**Pak2 (Serine/threonine-protein kinase PAK 2) in Mus musculus (entries 1 to 235 of 471)**

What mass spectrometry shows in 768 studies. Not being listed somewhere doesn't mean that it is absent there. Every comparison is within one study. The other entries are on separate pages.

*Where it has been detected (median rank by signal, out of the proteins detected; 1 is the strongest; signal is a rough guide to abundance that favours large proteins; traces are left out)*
- T-cell blasts: #33 of 4100 (1 study)
- lymph node T cells: #320 of 7000 (1 study)
- natural killer cells: #270 of 4600 (2 studies, 150 to 380)
- spleen T cells: #240 of 3300 (1 study)
- midbrain: #310 of 5100 (1 study)
- blood progenitor cells: #400 of 8300 (1 study)
- activated B cells: #440 of 7800 (2 studies, 360 to 520)
- mast cells: #410 of 6600 (1 study)
- cytotoxic T cells: #420 of 6600 (5 studies, 400 to 480)
- peritoneal exudate cells: #360 of 4700 (1 study)
- RAW264.7 cells (Mus musculus with Streptococcus suis): #280 of 2800 (1 study)
- CD4+ T cells: #440 of 6100 (9 studies, middle half 320 to 610)
- γδT17 cells: #450 of 6100 (1 study)
- liver endothelial cells: #370 of 4100 (1 study)
- neocortex: #420 of 5100 (1 study)
- dorsal root ganglion macrophages: #250 of 1900 (1 study)
- AML cells: #440 of 5600 (1 study)
- LM3 cells: #450 of 5800 (1 study)
- preMegE bone marrow progenitors: #390 of 4200 (1 study)
- inhibitory forebrain neurons: #370 of 3800 (1 study)
- cultured microglia: #500 of 7000 (1 study)
- myeloid-derived suppressor cells: #110 of 340 (1 study)
- MutuDC cells: #490 of 6400 (1 study)
- spleen B cells: #470 of 5900 (2 studies, 420 to 530)
- kidney abscess (Mus musculus with Staphylococcus aureus): #280 of 2100 (1 study)
- liver sinusoidal endothelial cells: #520 of 6500 (1 study)
- activated splenocytes: #460 of 5000 (1 study)
- LLC cells: #480 of 5500 (1 study)
- blood basophils: #400 of 3700 (1 study)
- naive CD8+ T cells: #450 of 4700 (2 studies, 330 to 580)
- CD8+ T cells: #540 of 6500 (15 studies, middle half 400 to 660)
- bone marrow neutrophils: #410 of 3700 (4 studies, 180 to 610)
- thymus: #600 of 7800 (3 studies, 350 to 850)
- abscess interface (Mus musculus with Staphylococcus aureus): #320 of 2200 (1 study)
- spinal cord neural stem cells: #500 of 5400 (1 study)
- alveolar macrophages: #450 of 4000 (1 study)
- embryonic cerebral cortex: #560 of 6200 (2 studies, 400 to 710)
- leukemia stem cells: #560 of 6100 (2 studies, 150 to 960)
- monocytic MDSCs: #310 of 1900 (1 study)
- lung neutrophils: #460 of 4000 (2 studies, 210 to 710)
- bone marrow monocytes: #470 of 4100 (1 study)
- E0771 cells: #570 of 6000 (1 study)
- splenic CD4+ T cells: #300 of 1700 (1 study)
- B16-F10 cells: #640 of 7400 (1 study)
- Hoxb8-derived neutrophils: #470 of 3900 (1 study)
- RAW264.7 cells: #530 of 4900 (5 studies, 500 to 920)
- osteoclasts: #450 of 3400 (1 study)
- N9 microglia: #610 of 6300 (1 study)
- lineage-negative bone marrow cells: #490 of 4000 (1 study)
- activated T cells: #370 of 2300 (1 study)
- Ba/F3 cells: #550 of 4900 (3 studies, 500 to 560)
- cortical neurons (Mus musculus with West Nile virus): #540 of 4800 (1 study)
- iKras PDAC cells: #560 of 5100 (1 study)
- T cells: #570 of 5100 (4 studies, 340 to 820)
- bone marrow pro/pre-B cells: #510 of 4200 (1 study)
- immortalized bone marrow-derived macrophages: #530 of 4400 (5 studies, 420 to 860)
- cardiac endothelial cells: #370 of 2100 (1 study)
- preCFU-E bone marrow progenitors: #540 of 4400 (1 study)
- Hoxb8-derived macrophages: #580 of 5100 (2 studies, 480 to 690)
- peritoneal macrophages: #670 of 6800 (1 study)
- pre-B cells: #460 of 3000 (2 studies, 420 to 500)
- forearm bone: #670 of 6400 (1 study)
- tenocytes: #660 of 6200 (1 study)
- CLU177 cells: #540 of 4100 (1 study)
- glomeruli: #830 of 9700 (1 study)
- BV-2 cells: #660 of 6000 (5 studies, 550 to 1000)
- B16 cells: #640 of 5600 (1 study)
- macrophages: #630 of 5500 (2 studies, 510 to 760)
- femur: #680 of 6200 (1 study)
- immortalized macrophages: #510 of 3400 (2 studies, 450 to 560)
- synovial fluid: #380 of 2000 (1 study)
- bEnd.3 cells: #640 of 5300 (2 studies, 440 to 840)
- retinal progenitor cells: #610 of 4700 (1 study)
- preosteoclasts: #660 of 5600 (1 study)
- pelvis: #690 of 6100 (1 study)
- 3T3-L1 adipocytes: #480 of 3000 (1 study)
- induced regulatory T cells: #550 of 3800 (1 study)
- spleen: #700 of 6100 (13 studies, middle half 470 to 990)
- Th2 cells: #780 of 7200 (2 studies, 760 to 790)
- somites: #800 of 7500 (1 study)
- blood myeloid cells: #720 of 6000 (1 study)
- anterior presomitic mesoderm: #810 of 7500 (1 study)
- dendritic cells: #220 of 560 (1 study)
- cortical neurons: #650 of 4900 (9 studies, middle half 490 to 960)
- neural stem cells: #590 of 4000 (3 studies, 540 to 1200)
- cardiac outflow tract: #740 of 6200 (1 study)
- IMG microglial cells: #840 of 7700 (2 studies, 780 to 900)
- small cell lung cancer cells: #720 of 5700 (1 study)
- lung fibroblasts: #800 of 7100 (1 study)
- pericytes: #680 of 5000 (1 study)
- NCU10K cells: #580 of 3600 (1 study)
- posterior presomitic mesoderm: #830 of 7400 (1 study)
- GT1-7 cells: #590 of 3700 (1 study)
- head: #740 of 5800 (1 study)
- mIMCD-3 cells: #700 of 5100 (2 studies, 640 to 750)
- neuroblastoma tumor: #890 of 8200 (2 studies, 840 to 950)
- lung tumor-derived cells: #420 of 1800 (1 study)
- spinal cord stem cell cultures: #700 of 4900 (1 study)
- Pfa1 cells: #640 of 4100 (1 study)
- spinal cord macrophages: #930 of 8400 (1 study)
- mammary tumor cells: #540 of 2800 (2 studies, 510 to 560)
- podocytes: #760 of 5500 (2 studies, 360 to 1200)
- aortic root: #510 of 2400 (1 study)
- kidney glomerulus: #970 of 8800 (1 study)
- embryo head: #890 of 7400 (1 study)
- lens: #580 of 3100 (2 studies, 530 to 620)
- sublingual gland: #650 of 3900 (1 study)
- ML-1 cells: #880 of 7000 (1 study)
- lung adenocarcinoma cells: #790 of 5500 (1 study)
- gonadal white adipocytes: #930 of 7600 (1 study)
- kidney cortex: #460 of 1800 (1 study)
- MPC3 cells: #540 of 2500 (1 study)
- renal proximal tubule cells: #490 of 2000 (1 study)
- BMA3.1A7 cells: #810 of 5500 (1 study)
- marginal zone B cells: #760 of 4900 (1 study)
- splenic marginal zone B cells: #760 of 4900 (1 study)
- forebrain: #740 of 4700 (2 studies, 620 to 860)
- submandibular gland: #680 of 3900 (1 study)
- glomerular endothelial cells: #700 of 4000 (1 study)
- cochlea: #400 of 1300 (1 study)
- splenic red pulp macrophages: #890 of 6400 (1 study)
- intestinal organoids: #750 of 4600 (3 studies, 550 to 1200)
- fibroblasts: #890 of 6400 (2 studies, 880 to 900)
- B cells: #880 of 6000 (3 studies, 340 to 890)
- pluripotent stem cells: #950 of 7000 (1 study)
- lens fiber cells: #550 of 2300 (1 study)
- peripheral nerve: #620 of 2900 (1 study)
- intestinal crypts: #730 of 4100 (1 study)
- lung: #820 of 5000 (21 studies, middle half 620 to 1000)
- bone marrow inflammatory monocytes: #940 of 6700 (1 study)
- bone marrow-derived dendritic cells: #620 of 2900 (2 studies, 480 to 770)
- hematopoietic stem cells: #450 of 1500 (3 studies, 390 to 780)
- Th17 cells: #790 of 4600 (2 studies, 360 to 1200)
- microglia: #870 of 5600 (10 studies, middle half 690 to 1100)
- NIH-3T3 cells: #820 of 4900 (7 studies, 320 to 1200)
- neural progenitor cells: #570 of 2400 (3 studies, 560 to 950)
- bone marrow-derived macrophages: #700 of 3600 (13 studies, middle half 520 to 720)
- large intestine: #1000 of 7300 (1 study)
- visceral adipose tissue: #950 of 6300 (2 studies, 580 to 1300)
- lung tumor: #850 of 5000 (2 studies, 660 to 1000)
- C2C12 cells: #930 of 6100 (2 studies, 860 to 1000)
- ovary: #1000 of 6900 (2 studies, 960 to 1000)
- gonadal adipose tissue: #970 of 6400 (1 study)
- cancer-associated fibroblasts: #910 of 5500 (1 study)
- muscle stem cells: #940 of 5900 (2 studies, 920 to 950)
- Hoxb8 progenitor cells: #850 of 4800 (1 study)
- colonic mucus: #480 of 1500 (1 study)
- cortical astrocytes: #770 of 3900 (2 studies, 740 to 810)
- cecum: #820 of 4200 (1 study)
- gastric epithelial cells: #840 of 4400 (1 study)
- spermatocytes: #1100 of 7000 (1 study)
- peritoneal mast cells: #880 of 4700 (1 study)
- hepatoma cells: #1200 of 8600 (1 study)
- calvaria: #870 of 4600 (1 study)
- colon epithelial cells: #890 of 4700 (5 studies, 620 to 1400)
- adipose tissue: #1000 of 6500 (1 study)
- embryonic fibroblasts: #910 of 4800 (26 studies, middle half 690 to 1100)
- pancreatic cancer organoids: #940 of 5100 (1 study)
- Hoxb8-FL cells: #680 of 2600 (1 study)
- thoracic aorta: #880 of 4400 (2 studies, 510 to 1300)
- MEF cells: #960 of 5100 (1 study)
- glomerulus: #890 of 4200 (5 studies, 510 to 1500)
- bone marrow: #710 of 2600 (5 studies, 410 to 830)
- pancreatic epithelial cells: #1000 of 5400 (1 study)
- subcutaneous white adipose tissue: #1100 of 6100 (3 studies, 1000 to 1300)
- blastocyst: #930 of 4400 (3 studies, 570 to 1000)
- pancreatic cancer cells: #1200 of 7100 (1 study)
- astrocytes: #1200 of 6800 (2 studies, 1100 to 1300)
- cortico-hippocampal neurons: #870 of 3800 (1 study)
- cornea: #480 of 1100 (1 study)
- sciatic nerve: #900 of 3900 (4 studies, 670 to 1200)
- calvarial osteoblasts: #1000 of 4800 (1 study)
- hematopoietic progenitor cells: #1200 of 6600 (1 study)
- Paneth cells: #990 of 4600 (1 study)
- subcutaneous adipose tissue: #1200 of 6200 (2 studies, 940 to 1400)
- intestine: #1300 of 7600 (3 studies, 990 to 1400)
- kidney medullary cells: #960 of 4200 (1 study)
- embryonic stem cells: #1000 of 5000 (25 studies, middle half 830 to 1400)
- pancreatic islets: #1100 of 5700 (6 studies, 660 to 1500)
- right atrium: #1100 of 5500 (2 studies)
- left atrium: #1100 of 5300 (2 studies, 1000 to 1200)
- Paneth cells (Mus musculus with Salmonella enterica): #1000 of 4600 (1 study)
- neural retina: #1200 of 6200 (2 studies, 740 to 1700)
- gastruloids: #1100 of 5000 (1 study)
- colon (Mus musculus with Citrobacter rodentium): #1000 of 4700 (1 study)
- cortical thymic epithelial cells: #830 of 2900 (1 study)
- liver-recruited macrophages: #1000 of 4600 (1 study)
- dentate gyrus: #1100 of 4700 (1 study)
- jejunum: #1100 of 5400 (3 studies, 910 to 3800)
- AML12 cells: #1000 of 4100 (3 studies, 900 to 1400)
- KPK cells: #950 of 3700 (1 study)
- skin fibroblasts: #1200 of 5400 (1 study)
- cortical projection neurons: #600 of 1400 (1 study)
- dorsal root ganglion: #1400 of 7600 (2 studies, 660 to 2100)
- hippocampal neurons: #1400 of 7300 (2 studies, 1100 to 1700)
- stomach: #1400 of 7700 (3 studies, 1200 to 1800)
- striatum: #1200 of 5100 (9 studies, middle half 940 to 1400)
- brain endothelial cells: #1100 of 4300 (5 studies, 750 to 1200)
- Renca cells: #500 of 920 (1 study)
- LSK hematopoietic stem and progenitor cells: #650 of 1500 (1 study)
- retina: #920 of 3100 (15 studies, middle half 550 to 1000)
- proximal colon: #1300 of 5900 (1 study)
- mesangial cells: #1000 of 3500 (1 study)
- aorta: #900 of 2800 (6 studies, 380 to 1300)
- colon crypt stem cells: #690 of 1600 (1 study)
- distal colon: #1300 of 6000 (1 study)
- cortical cultures: #890 of 2700 (2 studies, 410 to 1400)
- bone marrow-derived macrophages (Mus musculus with Mycobacterium avium): #800 of 2100 (1 study)
- alveolar type 2 cells: #1100 of 3700 (1 study)
- colon: #1000 of 3300 (12 studies, middle half 910 to 1100)
- reprogrammed hepatocytes: #1100 of 3800 (1 study)
- cerebellum: #1100 of 3600 (11 studies, middle half 790 to 1300)
- kidney (Mus musculus with Mouse kidney parvovirus): #810 of 2100 (1 study)
- ileum: #1100 of 3800 (2 studies, 1000 to 1200)
- MIN6 cells: #1300 of 5600 (2 studies, 980 to 1700)
- pancreas: #1200 of 4800 (4 studies, 300 to 1500)
- brainstem: #1300 of 5000 (2 studies, 920 to 1600)
- TtT/GF cells: #800 of 2000 (1 study)
- colon tuft cells: #520 of 830 (1 study)
- epididymal white adipose tissue: #1300 of 4800 (5 studies, 700 to 1300)
- colon secretory progenitor cells: #630 of 1100 (1 study)
- muscle: #1100 of 3500 (2 studies, 820 to 1400)
- colon epithelium (Mus musculus with Citrobacter rodentium): #1500 of 6300 (1 study)
- prefrontal cortex: #1400 of 5600 (4 studies, 810 to 1800)
- heart left ventricle: #1300 of 4600 (4 studies, 1100 to 1900)
- colon absorptive progenitor cells: #780 of 1600 (1 study)
- fetal liver HSPCs: #1200 of 3800 (1 study)
- small intestine: #1500 of 6000 (2 studies, 740 to 2200)
- primary neurons: #1800 of 9200 (1 study)
- nucleus accumbens: #1400 of 5400 (1 study)
- hypothalamus: #1500 of 6000 (7 studies, 390 to 2000)
- brain: #1400 of 5000 (43 studies, middle half 1100 to 1600)
- bone marrow-derived dendritic cells (Mus musculus with Murine coronavirus): #1000 of 2600 (1 study)
- cortical GFP-negative cells: #1200 of 3900 (2 studies, 1100 to 1400)
- Pfa1 embryonic fibroblasts: #870 of 1900 (1 study)